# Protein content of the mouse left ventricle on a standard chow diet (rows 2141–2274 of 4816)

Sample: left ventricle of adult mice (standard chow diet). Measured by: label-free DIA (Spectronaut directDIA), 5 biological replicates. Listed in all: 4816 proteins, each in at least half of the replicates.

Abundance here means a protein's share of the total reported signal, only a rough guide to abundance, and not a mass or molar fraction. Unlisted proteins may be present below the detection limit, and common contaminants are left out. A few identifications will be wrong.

{"gene": "Plcd1", "protein": "1-phosphatidylinositol 4,5-bisphosphate phosphodiesterase delta-1", "share (ppm)": 11}
{"gene": "Ppp2r3a", "protein": "3222402P14Rik protein", "share (ppm)": 11}
{"gene": "Ilkap", "protein": "Integrin-linked kinase-associated serine/threonine phosphatase 2C", "share (ppm)": 11}
{"gene": "S100a4", "protein": "Protein S100-A4", "share (ppm)": 11}
{"gene": "Txnrd2", "protein": "Thioredoxin reductase 2, mitochondrial", "share (ppm)": 11}
{"gene": "Hsd17b11", "protein": "Estradiol 17-beta-dehydrogenase 11", "share (ppm)": 11}
{"gene": "Snx1", "protein": "Sorting nexin-1", "share (ppm)": 11}
{"gene": "Ankrd1", "protein": "Ankyrin repeat domain-containing protein 1", "share (ppm)": 11}
{"gene": "Uchl5", "protein": "Ubiquitin carboxyl-terminal hydrolase isozyme L5", "share (ppm)": 11}
{"gene": "Ago2", "protein": "Protein argonaute-2", "share (ppm)": 11}
{"gene": "Fv1", "protein": "Friend virus susceptibility protein 1", "share (ppm)": 11}
{"gene": "Fhod3", "protein": "Formin homology 2 domain containing 3", "share (ppm)": 11}
{"gene": "Ubr4", "protein": "E3 ubiquitin-protein ligase UBR4", "share (ppm)": 11}
{"gene": "Mbnl1", "protein": "Muscleblind-like protein 1", "share (ppm)": 11}
{"gene": "Tax1bp3", "protein": "Tax1-binding protein 3", "share (ppm)": 11}
{"gene": "Edc4", "protein": "Enhancer of mRNA-decapping protein 4", "share (ppm)": 11}
{"gene": "Tmem223", "protein": "Transmembrane protein 223", "share (ppm)": 11}
{"gene": "Slc8a2", "protein": "Sodium/calcium exchanger 2", "share (ppm)": 11}
{"gene": "Tpp2", "protein": "Tripeptidyl-peptidase 2", "share (ppm)": 11}
{"gene": "Cdv3", "protein": "Protein CDV3", "share (ppm)": 11}
{"gene": "Ablim2", "protein": "Actin-binding LIM protein 2", "share (ppm)": 11}
{"gene": "Ilf2", "protein": "Interleukin enhancer-binding factor 2", "share (ppm)": 11}
{"gene": "Cars1", "protein": "Cysteine--tRNA ligase, cytoplasmic", "share (ppm)": 11}
{"gene": "Pgrmc1", "protein": "Membrane-associated progesterone receptor component 1", "share (ppm)": 11}
{"gene": "Bub3", "protein": "Mitotic checkpoint protein BUB3", "share (ppm)": 11}
{"gene": "Septin9", "protein": "Septin-9", "share (ppm)": 11}
{"gene": "Timm10b", "protein": "Mitochondrial import inner membrane translocase subunit Tim10 B", "share (ppm)": 11}
{"gene": "U2af1", "protein": "Splicing factor U2AF 35 kDa subunit", "share (ppm)": 11}
{"gene": "Mrps24", "protein": "Small ribosomal subunit protein uS3m", "share (ppm)": 11}
{"gene": "Snx2", "protein": "Sorting nexin-2", "share (ppm)": 11}
{"gene": "Tars1", "protein": "Threonine--tRNA ligase 1, cytoplasmic", "share (ppm)": 11}
{"gene": "Rps6ka3", "protein": "Ribosomal protein S6 kinase alpha-3", "share (ppm)": 11}
{"gene": "Kpna1", "protein": "Importin subunit alpha-5", "share (ppm)": 11}
{"gene": "Tomm40l", "protein": "Mitochondrial import receptor subunit TOM40B", "share (ppm)": 11}
{"gene": "Csde1", "protein": "Cold shock domain-containing protein E1", "share (ppm)": 11}
{"gene": "Anks1a", "protein": "Ankyrin repeat and SAM domain-containing protein 1A", "share (ppm)": 11}
{"gene": "Huwe1", "protein": "E3 ubiquitin-protein ligase HUWE1", "share (ppm)": 11}
{"gene": "Map2k1", "protein": "Dual specificity mitogen-activated protein kinase kinase 1", "share (ppm)": 11}
{"gene": "Ap1m1", "protein": "AP-1 complex subunit mu-1", "share (ppm)": 11}
{"gene": "Gphn", "protein": "Gephyrin", "share (ppm)": 11}
{"gene": "Tbc1d4", "protein": "TBC1 domain family member 4", "share (ppm)": 11}
{"gene": "Iqgap1", "protein": "Ras GTPase-activating-like protein IQGAP1", "share (ppm)": 11}
{"gene": "Map2k2", "protein": "Dual specificity mitogen-activated protein kinase kinase 2", "share (ppm)": 11}
{"gene": "Pdcd10", "protein": "Programmed cell death protein 10", "share (ppm)": 11}
{"gene": "Pgm3", "protein": "Phosphoacetylglucosamine mutase", "share (ppm)": 11}
{"gene": "Cacybp", "protein": "Calcyclin-binding protein", "share (ppm)": 11}
{"gene": "Mia3", "protein": "MIA SH3 domain ER export factor 3", "share (ppm)": 11}
{"gene": "Dazap1", "protein": "DAZ-associated protein 1", "share (ppm)": 11}
{"gene": "Celf2", "protein": "CUGBP Elav-like family member 2", "share (ppm)": 11}
{"gene": "Sh3glb2", "protein": "Endophilin-B2", "share (ppm)": 11}
{"gene": "Cnn2", "protein": "Calponin-2", "share (ppm)": 11}
{"gene": "Urod", "protein": "Uroporphyrinogen decarboxylase", "share (ppm)": 11}
{"gene": "Mesd", "protein": "LRP chaperone MESD", "share (ppm)": 11}
{"gene": "Dnajc28", "protein": "DnaJ homolog subfamily C member 28", "share (ppm)": 11}
{"gene": "COA4", "protein": "Cytochrome c oxidase assembly factor 4 homolog, mitochondrial", "share (ppm)": 11}
{"gene": "Gnai2", "protein": "Guanine nucleotide-binding protein G(i) subunit alpha-2", "share (ppm)": 11}
{"gene": "Tmem30a", "protein": "Cell cycle control protein 50A", "share (ppm)": 10}
{"gene": "Cox19", "protein": "Cytochrome c oxidase assembly protein COX19", "share (ppm)": 10}
{"gene": "Gatb", "protein": "Glutamyl-tRNA(Gln) amidotransferase subunit B, mitochondrial", "share (ppm)": 10}
{"gene": "Ank2", "protein": "Ankyrin-2", "share (ppm)": 10}
{"gene": "Hdgfl3", "protein": "Hepatoma-derived growth factor-related protein 3", "share (ppm)": 10}
{"gene": "Nup155", "protein": "Nuclear pore complex protein Nup155", "share (ppm)": 10}
{"gene": "Wasl", "protein": "Actin nucleation-promoting factor WASL", "share (ppm)": 10}
{"gene": "Maoa", "protein": "Amine oxidase [flavin-containing] A", "share (ppm)": 10}
{"gene": "Prmt1", "protein": "Protein arginine N-methyltransferase 1", "share (ppm)": 10}
{"gene": "Apex1", "protein": "DNA repair nuclease/redox regulator APEX1", "share (ppm)": 10}
{"gene": "Ap2s1", "protein": "AP-2 complex subunit sigma", "share (ppm)": 10}
{"gene": "Mrps26", "protein": "Small ribosomal subunit protein mS26", "share (ppm)": 10}
{"gene": "Grb10", "protein": "Growth factor receptor bound protein 10", "share (ppm)": 10}
{"gene": "Arpc1b", "protein": "Actin-related protein 2/3 complex subunit 1B", "share (ppm)": 10}
{"gene": "Mrps25", "protein": "Small ribosomal subunit protein mS25", "share (ppm)": 10}
{"gene": "Stat3", "protein": "Signal transducer and activator of transcription 3", "share (ppm)": 10}
{"gene": "Trnt1", "protein": "CCA tRNA nucleotidyltransferase 1, mitochondrial", "share (ppm)": 10}
{"gene": "Stk24", "protein": "Serine/threonine-protein kinase 24", "share (ppm)": 10}
{"gene": "Hars2", "protein": "Histidine--tRNA ligase, mitochondrial", "share (ppm)": 10}
{"gene": "Snf8", "protein": "Vacuolar-sorting protein SNF8", "share (ppm)": 10}
{"gene": "Bcap29", "protein": "B-cell receptor-associated protein 29", "share (ppm)": 10}
{"gene": "Cyrib", "protein": "CYFIP-related Rac1 interactor B", "share (ppm)": 10}
{"gene": "Fam234a", "protein": "Protein FAM234A", "share (ppm)": 10}
{"gene": "Vars2", "protein": "Valine--tRNA ligase, mitochondrial", "share (ppm)": 10}
{"gene": "Akap12", "protein": "A-kinase anchor protein 12", "share (ppm)": 10}
{"gene": "Scfd1", "protein": "Sec1 family domain-containing protein 1", "share (ppm)": 10}
{"gene": "Yme1l1", "protein": "ATP-dependent zinc metalloprotease YME1L1", "share (ppm)": 10}
{"gene": "Samhd1", "protein": "Deoxynucleoside triphosphate triphosphohydrolase SAMHD1", "share (ppm)": 10}
{"gene": "Pkig", "protein": "cAMP-dependent protein kinase inhibitor gamma", "share (ppm)": 10}
{"gene": "Mlf1", "protein": "Myeloid leukemia factor 1", "share (ppm)": 10}
{"gene": "Tefm", "protein": "Transcription elongation factor, mitochondrial", "share (ppm)": 10}
{"gene": "Lpcat3", "protein": "Lysophospholipid acyltransferase 5", "share (ppm)": 10}
{"gene": "Cstb", "protein": "Cystatin-B", "share (ppm)": 10}
{"gene": "Farsa", "protein": "Phenylalanine--tRNA ligase alpha subunit", "share (ppm)": 10}
{"gene": "Inpp5a", "protein": "Inositol polyphosphate-5-phosphatase A", "share (ppm)": 10}
{"gene": "Cyp4b1", "protein": "Cytochrome P450 4B1", "share (ppm)": 10}
{"gene": "Hnmt", "protein": "Histamine N-methyltransferase", "share (ppm)": 10}
{"gene": "Nln", "protein": "Neurolysin, mitochondrial", "share (ppm)": 10}
{"gene": "Serpinf2", "protein": "Alpha-2-antiplasmin", "share (ppm)": 10}
{"gene": "Cstf2", "protein": "Cleavage stimulation factor subunit 2", "share (ppm)": 10}
{"gene": "Sntb2", "protein": "Beta-2-syntrophin", "share (ppm)": 10}
{"gene": "Psmd5", "protein": "26S proteasome non-ATPase regulatory subunit 5", "share (ppm)": 10}
{"gene": "Sf1", "protein": "Splicing factor 1", "share (ppm)": 10}
{"gene": "Ramp2", "protein": "Receptor (calcitonin) activity modifying protein 2", "share (ppm)": 10}
{"gene": "Hsdl1", "protein": "Inactive hydroxysteroid dehydrogenase-like protein 1", "share (ppm)": 10}
{"gene": "Acin1", "protein": "Apoptotic chromatin condensation inducer in the nucleus", "share (ppm)": 10}
{"gene": "Txndc5", "protein": "Thioredoxin domain-containing protein 5", "share (ppm)": 10}
{"gene": "Emc4", "protein": "ER membrane protein complex subunit 4", "share (ppm)": 10}
{"gene": "Dctn4", "protein": "Dynactin subunit 4", "share (ppm)": 10}
{"gene": "Ssb", "protein": "Lupus La protein homolog", "share (ppm)": 10}
{"gene": "Afm", "protein": "Afamin", "share (ppm)": 10}
{"gene": "Aak1", "protein": "AP2-associated protein kinase 1", "share (ppm)": 10}
{"gene": "Pdlim4", "protein": "PDZ and LIM domain protein 4", "share (ppm)": 9.9}
{"gene": "Kif5b", "protein": "Kinesin-1 heavy chain", "share (ppm)": 9.9}
{"gene": "Ctsf", "protein": "Cathepsin F", "share (ppm)": 9.9}
{"gene": "Mrpl14", "protein": "Large ribosomal subunit protein uL14m", "share (ppm)": 9.9}
{"gene": "Fmo2", "protein": "Dimethylaniline monooxygenase [N-oxide-forming] 2", "share (ppm)": 9.9}
{"gene": "Arhgap1", "protein": "Rho GTPase-activating protein 1", "share (ppm)": 9.9}
{"gene": "Sec13", "protein": "Protein SEC13 homolog", "share (ppm)": 9.8}
{"gene": "Ube2v2", "protein": "Ubiquitin-conjugating enzyme E2 variant 2", "share (ppm)": 9.8}
{"gene": "Gorasp2", "protein": "Golgi reassembly-stacking protein 2", "share (ppm)": 9.8}
{"gene": "Bcam", "protein": "Basal cell adhesion molecule", "share (ppm)": 9.8}
{"gene": "Klhl40", "protein": "Kelch-like protein 40", "share (ppm)": 9.8}
{"gene": "Ruvbl1", "protein": "RuvB-like 1", "share (ppm)": 9.8}
{"gene": "Carhsp1", "protein": "Calcium-regulated heat stable protein 1", "share (ppm)": 9.8}
{"gene": "Cotl1", "protein": "Coactosin-like protein", "share (ppm)": 9.8}
{"gene": "Mlf2", "protein": "Myeloid leukemia factor 2", "share (ppm)": 9.8}
{"gene": "Gga1", "protein": "ADP-ribosylation factor-binding protein GGA1", "share (ppm)": 9.8}
{"gene": "Cnn1", "protein": "Calponin-1", "share (ppm)": 9.8}
{"gene": "Arhgef7", "protein": "Rho guanine nucleotide exchange factor 7", "share (ppm)": 9.8}
{"gene": "Prps1", "protein": "Ribose-phosphate pyrophosphokinase 1", "share (ppm)": 9.8}
{"gene": "Pitpna", "protein": "Phosphatidylinositol transfer protein alpha isoform", "share (ppm)": 9.8}
{"gene": "Chchd1", "protein": "Small ribosomal subunit protein mS37", "share (ppm)": 9.8}
{"gene": "Gaa", "protein": "Lysosomal alpha-glucosidase", "share (ppm)": 9.8}
{"gene": "Ccz1", "protein": "Vacuolar fusion protein CCZ1 homolog", "share (ppm)": 9.7}
{"gene": "Carnmt1", "protein": "Carnosine N-methyltransferase", "share (ppm)": 9.7}
{"gene": "FAM120A", "protein": "Constitutive coactivator of PPAR-gamma-like protein 1", "share (ppm)": 9.7}
{"gene": "Alpl", "protein": "Alkaline phosphatase, tissue-nonspecific isozyme", "share (ppm)": 9.7}